## Lrrc4 (Leucine-rich repeat-containing protein 4), Mus musculus

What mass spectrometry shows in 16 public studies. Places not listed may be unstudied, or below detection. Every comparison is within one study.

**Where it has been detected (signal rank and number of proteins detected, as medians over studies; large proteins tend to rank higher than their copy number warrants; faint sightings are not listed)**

cerebrospinal fluid — #910 of 2100 (2 studies, 530 to 1300)
cortex — #2100 of 6700 (1 study)
striatum — #3400 of 7800 (1 study)
brain — #4300 of 7400 (3 studies, 4300 to 7400)
hippocampus — #4400 of 7300 (5 studies, 2300 to 4800)
cerebral cortex — #4500 of 7100 (2 studies, 4000 to 5000)
primary neurons — #5600 of 9200 (1 study)
liver — #7000 of 11000 (1 study)

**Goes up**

4 weeks vs 1 week of age, in brain of C57BL/6J mice: 1.6-fold (n=9)
pexidartinib (PLX3397) microglia depletion vs untreated control, in cerebrospinal fluid of 3-month-old C57BL/6J mice: 2.7-fold (n=9)

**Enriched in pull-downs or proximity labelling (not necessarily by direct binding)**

PSD95 turboID vs cytosolic turboID, in streptavidin pull-downs of biotinylated proteins from mouse cortical neurons: 17-fold (n=2)
PSD95 intrabody-TurboID vs control TurboID, wild-type mice, 1 month, in biotinylated proteins captured from hippocampal CA1 pyramidal neurons of mice: 16-fold (n=4)
PSD95 intrabody-TurboID vs control TurboID, AppNL-G-F mice, 1 month, in biotinylated proteins captured from hippocampal CA1 pyramidal neurons of mice: 7.3-fold (n=4)
PSD95 intrabody-TurboID vs control TurboID, wild-type mice, 6 months, in biotinylated proteins captured from hippocampal CA1 pyramidal neurons of mice: 5.7-fold (n=4)
PSD95 intrabody-TurboID vs control TurboID, AppNL-G-F mice, 6 months, in biotinylated proteins captured from hippocampal CA1 pyramidal neurons of mice: 15-fold (n=4); this study has 3 more such comparisons
anti-IgLON5 antibody-induced IgLON5 cluster proximity labeling vs control IgG labeling, in primary hippocampal neurons from wild-type neonatal mice cultured to DIV12, biotinylated by antibody-guided proximity labeling: 4.2-fold (n=4)
PSD-targeted TurboID vs no TurboID, in streptavidin pull-downs from somatosensory cortex of Tlx3-Cre mice (layer 5 IT neurons): quantified only in Tlx3 PSD (n=2)
PSD-targeted TurboID vs cytoplasmic TurboID, in streptavidin pull-downs from somatosensory cortex of Tlx3-Cre mice (layer 5 IT neurons): quantified only in Tlx3 PSD (n=3)
PSD-targeted TurboID vs no TurboID, in streptavidin pull-downs from somatosensory cortex of Sim1-Cre mice (layer 5 PT neurons): quantified only in Sim1 PSD (n=2)
PSD-targeted TurboID vs cytoplasmic TurboID, in streptavidin pull-downs from somatosensory cortex of Sim1-Cre mice (layer 5 PT neurons): quantified only in Sim1 PSD (n=3)